== Erlec1 Endoplasmic reticulum lectin 1, Mus musculus [Q8VEH8] ==

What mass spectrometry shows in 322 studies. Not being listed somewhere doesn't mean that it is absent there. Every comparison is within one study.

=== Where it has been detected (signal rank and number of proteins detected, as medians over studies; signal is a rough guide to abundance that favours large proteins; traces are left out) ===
• lung fibroblasts | #1100 of 7100 (1 study)
• bone marrow inflammatory monocytes | #1100 of 6700 (1 study)
• seminal vesicle | #330 of 560 (1 study)
• splenic red pulp macrophages | #1100 of 6400 (1 study)
• forebrain excitatory neurons | #1100 of 4700 (1 study)
• cerebral microvessels | #770 of 2300 (1 study)
• pancreatic beta cells | #870 of 2700 (2 studies, 390 to 1300)
• fibroblasts | #1500 of 7900 (1 study)
• pancreatic islets | #1500 of 7200 (4 studies, 630 to 2500)
• primary neurons | #1700 of 9200 (1 study)
• cortical astrocytes | #1500 of 6500 (1 study)
• visceral adipose tissue | #1500 of 6300 (2 studies, 1400 to 1700)
• E0771 cells | #1500 of 6000 (1 study)
• Purkinje cells | #1100 of 2600 (1 study)
• pericytes | #1500 of 5000 (1 study)
• NSC-34 cells | #1700 of 6300 (1 study)
• cultured microglia | #1900 of 7000 (1 study)
• Hoxb8 progenitor cells | #1500 of 4800 (1 study)
• MII oocytes | #1700 of 5200 (2 studies)
• late 1-cell embryo | #1700 of 5200 (2 studies, 1700 to 1800)
• subcutaneous adipose tissue | #1900 of 6200 (2 studies, 1500 to 2300)
• N9 microglia | #2000 of 6300 (1 study)
• pancreas | #2100 of 7400 (2 studies, 1800 to 2400)
• late 2-cell embryo | #1800 of 5200 (2 studies, 1700 to 1900)
• oocytes and preimplantation embryos | #1300 of 2600 (1 study)
• nucleus pulposus | #1700 of 4300 (1 study)
• sperm | #1800 of 4600 (2 studies, 1200 to 2300)
• brown adipose tissue | #2200 of 7000 (2 studies, 1900 to 2500)
• dorsal root ganglion | #2300 of 7900 (3 studies, 1900 to 2600)
• Paneth cells (Mus musculus with Salmonella enterica) | #1800 of 4600 (1 study)
• mini-oocytes | #2100 of 6000 (1 study)
• testis | #2100 of 5500 (8 studies, middle half 1700 to 2400)
• submandibular gland | #1800 of 3900 (1 study)
• liver-recruited macrophages | #1900 of 4600 (1 study)
• podocytes | #2100 of 5500 (2 studies, 2000 to 2200)
• epididymal white adipose tissue | #2100 of 5500 (4 studies, 1200 to 3600)
• cultured hippocampal neurons | #1900 of 4400 (1 study)
• round spermatids | #2300 of 6100 (2 studies, 2000 to 2600)
• lymph node fibroblastic reticular cells | #1600 of 2800 (1 study)
• Paneth cells | #2000 of 4600 (1 study)
• oocytes | #1800 of 3700 (5 studies, 900 to 2800)
• prefrontal cortex | #2400 of 6200 (3 studies, 2200 to 3200)
• skin fibroblasts | #2300 of 5400 (1 study)
• full-grown oocytes | #1900 of 3800 (2 studies, 1300 to 2500)
• hippocampal CA pyramidal cell layer | #1900 of 3800 (1 study)
• Hoxb8-derived neutrophils | #2000 of 3900 (1 study)
• pulmonary artery smooth muscle cells | #1500 of 2200 (1 study)
• bone marrow-derived macrophages | #2500 of 6200 (5 studies, 1600 to 4200)
• MIN6 cells | #2400 of 5600 (2 studies, 1500 to 3300)
• gastric epithelial cells | #2100 of 4400 (1 study)
• NIH-3T3 cells | #2700 of 6800 (3 studies, 2500 to 2800)
• jejunum | #2900 of 7600 (2 studies, 2500 to 3300)
• pancreatic epithelial cells | #2400 of 5400 (1 study)
• colon epithelial cells | #2700 of 6800 (3 studies, 2600 to 2800)
• calvarial osteoblasts | #2300 of 4800 (1 study)
• hippocampal neurons | #2900 of 7300 (2 studies, 2800 to 3000)
• colon epithelium (Mus musculus with Citrobacter rodentium) | #2700 of 6300 (1 study)
• spinal cord macrophages | #3100 of 8400 (1 study)
• glomerulus | #2700 of 6200 (2 studies, 1900 to 3400)
• hepatocytes | #2900 of 7100 (2 studies, 2700 to 3100)
• thalamus | #3200 of 8800 (1 study)
• sublingual gland | #2100 of 3900 (1 study)
• small intestine epithelium | #2400 of 4900 (1 study)
• B16 cells | #2600 of 5600 (1 study)
• peritoneal mast cells | #2400 of 4700 (1 study)
• intestinal epithelial cells | #3000 of 7300 (1 study)
• spinal cord stem cell cultures | #2500 of 4900 (1 study)
• Hoxb8-derived macrophages | #2600 of 5100 (2 studies, 2200 to 3000)
• aorta | #2500 of 4800 (1 study)
• liver sinusoidal endothelial cells | #3000 of 6500 (1 study)
• embryonic fibroblasts | #3100 of 6600 (16 studies, middle half 2200 to 3600)
• cardiomyocytes | #2900 of 5800 (2 studies, 2500 to 3300)
• cortico-hippocampal neurons | #2400 of 3800 (1 study)
• macrophages | #2800 of 5500 (2 studies, 2500 to 3200)
• ovary | #3200 of 6900 (2 studies, 2900 to 3500)
• C2C12 cells | #3000 of 6100 (2 studies, 1800 to 4300)
• hematopoietic progenitor cells | #3200 of 6600 (1 study)
• peritoneal exudate cells | #2700 of 4700 (1 study)
• quadriceps muscle | #2500 of 4000 (1 study)
• γδT17 cells | #3100 of 6100 (1 study)
• preosteoclasts | #3000 of 5600 (1 study)
• Neuro-2a cells | #3500 of 7200 (2 studies, 2700 to 4200)
• cytotoxic T cells | #3200 of 6300 (2 studies, 2200 to 4300)
• liver | #3200 of 5900 (41 studies, middle half 2600 to 3700)
• LLC cells | #3000 of 5500 (1 study)
• colon | #3900 of 8800 (3 studies, 3800 to 5200)
• soleus muscle | #2900 of 4800 (1 study)
• primary myoblasts | #3200 of 6000 (1 study)
• cerebellum | #3500 of 6700 (4 studies, 2600 to 4100)
• bEnd.3 cells | #3100 of 5300 (2 studies, 2600 to 3500)
• blood myeloid cells | #3300 of 6000 (1 study)
• B16-F10 cells | #3600 of 7400 (1 study)
• diaphragm | #3300 of 6100 (1 study)
• J774A.1 cells | #3300 of 5900 (1 study)
• retina | #3700 of 7300 (3 studies, 3400 to 3700)
• cortical neurons | #3500 of 6500 (4 studies, 2300 to 4100)
• gonadal white adipocytes | #3800 of 7600 (1 study)
• cortical neurons (Mus musculus with West Nile virus) | #3000 of 4800 (1 study)
• brain endothelial cells | #3500 of 6400 (2 studies, 3400 to 3600)
• CD4+ T cells | #3700 of 7100 (2 studies, 3200 to 4300)
• tenocytes | #3500 of 6200 (1 study)
• heart | #3200 of 5400 (6 studies, 2500 to 4900)
• kidney tubules | #3500 of 6100 (2 studies, 3100 to 3800)
• astrocytes | #3700 of 6800 (2 studies, 3500 to 3800)
• microglia | #3700 of 7000 (5 studies, 2100 to 4000)
• MH22a cells | #3600 of 6300 (1 study)
• spleen | #4100 of 8400 (4 studies, 3400 to 5400)
• mIMCD-3 cells | #3200 of 5100 (2 studies, 3000 to 3400)
• kidney | #3900 of 7400 (7 studies, 2100 to 4800)
• iKras PDAC cells | #3300 of 5100 (1 study)
• CD8+ T cells | #4000 of 7700 (3 studies, 2700 to 4800)
• striatum | #4000 of 7800 (3 studies, 3100 to 4100)
• cancer-associated fibroblasts | #3400 of 5500 (1 study)
• muscle stem cells | #3800 of 6900 (1 study)
• cortex | #3800 of 6700 (1 study)
• brain | #3600 of 6100 (21 studies, middle half 3100 to 3800)
• RAW264.7 cells | #3200 of 4900 (3 studies, 910 to 3800)
• Ba/F3 cells | #3300 of 4900 (1 study)
• glomeruli | #4600 of 9700 (1 study)
• proximal colon | #3600 of 5900 (1 study)
• hippocampus | #3500 of 5400 (18 studies, middle half 3100 to 4000)
• Th2 cells | #4000 of 7200 (2 studies)
• stomach | #4200 of 8000 (2 studies, 3900 to 4500)
• thoracic aorta | #4300 of 7900 (1 study)
• hypothalamus | #3900 of 6700 (4 studies, 2500 to 4400)
• heart left ventricle | #3400 of 5100 (2 studies, 3300 to 3500)
• cerebral cortex | #4000 of 6900 (6 studies, 2200 to 4700)
• small cell lung cancer cells | #3700 of 5700 (1 study)
• lymph node T cells | #4100 of 7000 (1 study)
• forebrain | #4300 of 7600 (1 study)
• adipose tissue | #4000 of 6500 (1 study)
• posterior presomitic mesoderm | #4400 of 7800 (1 study)
• neural retina | #3900 of 6200 (2 studies, 3300 to 4500)
• neural stem cells | #4000 of 6500 (2 studies, 2300 to 5800)
• ileum | #4000 of 6100 (1 study)
• embryonic stem cells | #4100 of 6400 (8 studies, middle half 2900 to 4800)
• lung | #4200 of 6600 (9 studies, middle half 3600 to 4800)
• ML-1 cells | #4400 of 7100 (1 study)
• gonadal adipose tissue | #4100 of 6400 (1 study)
• pancreatic cancer cells | #4400 of 7100 (1 study)
• somites | #4600 of 7800 (1 study)
• immortalized bone marrow-derived macrophages | #4200 of 6300 (1 study)
• embryo head | #4500 of 7400 (1 study)
• mast cells | #4400 of 6600 (1 study)
• cardiac outflow tract | #4200 of 6200 (1 study)
• blood progenitor cells | #4900 of 8300 (1 study)
• distal colon | #4200 of 6000 (1 study)
• kidney glomerulus | #5100 of 8800 (1 study)
• spermatogonia | #4700 of 7300 (1 study)
• femur | #4300 of 6200 (1 study)
• IMG microglial cells | #4900 of 7700 (2 studies, 4800 to 5000)
• T cells | #4800 of 7400 (1 study)
• spermatocytes | #4700 of 7000 (1 study)
• BV-2 cells | #5100 of 8100 (1 study)
• intestine | #5400 of 8000 (1 study)
• anterior presomitic mesoderm | #5200 of 7500 (1 study)

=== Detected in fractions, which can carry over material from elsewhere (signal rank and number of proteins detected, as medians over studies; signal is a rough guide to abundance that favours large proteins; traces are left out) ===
• lung, extracellular vesicles | #570 of 3600 (1 study)
• adipocytes, extracellular vesicles | #440 of 1800 (1 study)
• brain, nucleus | #900 of 3100 (1 study)
• mesothelial cells, membranes | #1700 of 6000 (1 study)
• bone marrow, membranes | #2300 of 8900 (1 study)
• brain microvessels, microvascular fragments | #2600 of 9100 (1 study)

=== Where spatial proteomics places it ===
• endoplasmic reticulum | cortical neurons, kidney, liver
• endoplasmic reticulum and golgi apparatus | E14TG2a cells

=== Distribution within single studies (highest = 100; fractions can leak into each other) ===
• MII oocytes 100, late 1-cell embryo 96, late 2-cell embryo 89, 4-cell embryo 86, down to morula 36
• dorsal root ganglion 100, dorsal spinal cord 60, paw skin 38, sciatic nerve 17

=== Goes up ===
• anti-CD40 + IL-4 (40 h) vs naive [B cells purified from lymph nodes of adult C57BL/6 mice]: 1.9x (n=3)
• anti-IgM + IL-4 (40 h) vs naive [B cells purified from lymph nodes of adult C57BL/6 mice]: 1.7x (n=3)
• Compound 27 Elovl1 inhibitor (7 days) vs vehicle [membrane fraction of bone marrow cells from INR leukemic mice co-cultured with bone marrow endothelial cells]: 1.6x (n=3)
• CD3/CD28 activation for 48 h vs non-stimulated, empty vector [primary CD4+ T cells from mice transduced with an empty vector]: 1.7x (n=4)
• wild-type C. rodentium-attached cells (6 dpi) vs uninfected [EpCAM+ colonic epithelial cells sorted from distal colon of C57BL/6 mice]: 1.5x (n=3)
• CRM12 C. rodentium-attached cells (6 dpi) vs uninfected [EpCAM+ colonic epithelial cells sorted from distal colon of C57BL/6 mice]: 1.4x (n=3)
• CYLD-deficient vs wild-type, day 3 of reprogramming [mouse embryonic fibroblasts and early iPSC colonies during reprogramming with Yamanaka factors]: 2x (n=3)
• 72 h vs 0 h [mouse embryonic stem cell-derived gastruloids]: 2x (n=3)
• 96 h vs 0 h [mouse embryonic stem cell-derived gastruloids]: 2.3x (n=3)
• 120 h vs 0 h [mouse embryonic stem cell-derived gastruloids]: 1.9x (n=3)
• high-fat diet-induced obesity vs chow-fed control [inguinal white adipose tissue of adult male C57BL/6J mice]: 1.8x (n=5)
• DEN-induced tumor vs saline-treated liver [mitochondria isolated from liver of adult C3H/HeJ mice]: 1.7x (n=8)
• DEN-induced tumor vs nontumor tissue of DEN-treated mice [mitochondria isolated from liver of adult C3H/HeJ mice]: 1.8x (n=9)
• high-fat diet vs low-fat diet [liver of mice]: 1.5x (n=5)
• APP NL-G-F knock-in vs wild type, 12 months old [CD11b-positive microglia isolated from cerebrum of mice]: 1.8x (n=3)
• 4F mini-oocytes (day 21) vs in vivo fully grown oocytes [oocyte-like cells (mini-oocytes) induced in culture from mouse embryonic stem cells vs fully grown oocytes collected from ovaries of mice]: 1.9x (n=3)
• 8F mini-oocytes (day 21) vs in vivo fully grown oocytes [oocyte-like cells (mini-oocytes) induced in culture from mouse embryonic stem cells vs fully grown oocytes collected from ovaries of mice]: 1.7x (n=3)
• postnatal day 15 vs day 10 [oocytes isolated from mouse ovaries]: 1.8x (n=6)
• zygotene vs leptotene spermatocytes [sorted male germ cells from mouse testis]: 3.4x (n=3)

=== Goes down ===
• activated vs naive [primary B cells from mouse lymph nodes]: 1.7x (n=3)
• S phase vs late G1 phase [activated OT-1 CD8 T cells expanded in culture from mouse lymph nodes, fixed and sorted by cell cycle phase]: 1.7x (n=3)
• day 3 vs day 0 of reprogramming, wild-type [mouse embryonic fibroblasts and early iPSC colonies during reprogramming with Yamanaka factors]: 2.5x (n=3)
• day 3 vs day 0 of reprogramming, CYLD-deficient [mouse embryonic fibroblasts and early iPSC colonies during reprogramming with Yamanaka factors]: 1.8x (n=3)
• Clpp knockout plus Lonp1 knockdown vs control [immortalized mouse embryonic fibroblasts]: quantified only in control (n=3)
• 48 h of epiblast-like cell induction vs untreated [mouse embryonic stem cells (E14TG2a) differentiated towards epiblast-like cells]: 1.8x (n=4)
• CMTR1 conditional knockout (Emx1-Cre) vs wild type [hippocampus of 10-week-old male mice]: 1.3x (n=4)
• Ndufs4 knockout vs non-targeting control [allograft tumors of mouse melanoma cells grown in C57BL/6 mice]: 1.3x (n=4)
• morula vs 8-cell embryo [mouse oocytes and preimplantation embryos]: 1.7x (n=3)

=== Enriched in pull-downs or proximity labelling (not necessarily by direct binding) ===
• TurboID pull-down vs general negative control [TurboID streptavidin pull-downs from mouse embryonic fibroblast cells]: 3.5x (n=5)
• biotin added vs no biotin, after yeast cell uptake [streptavidin pull-downs from mouse MuTuDC dendritic cells expressing TurboID-IRAP]: quantified only in with biotin (n=4)

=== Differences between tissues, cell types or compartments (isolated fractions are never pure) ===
• brain capillary fraction vs whole brain lysate [Mus musculus]: 2.3x higher (n=4)
• cTECs vs mTECs [Mus musculus]: 1.4x lower (n=3)
• dentate gyrus granule cells vs CA pyramidal cells [Mus musculus]: 1.9x lower (n=2)
• distal vs proximal colon epithelium [Mus musculus]: 1.5x lower (n=4)
• dorsal spinal cord vs dorsal root ganglia [Mus musculus]: 1.7x lower (n=6)
• kidney vs liver, ZT10 [Mus musculus nuclear extract]: 1.7x lower (n=3)
• podocytes vs endothelial cells [Mus musculus]: 1.8x higher (n=5)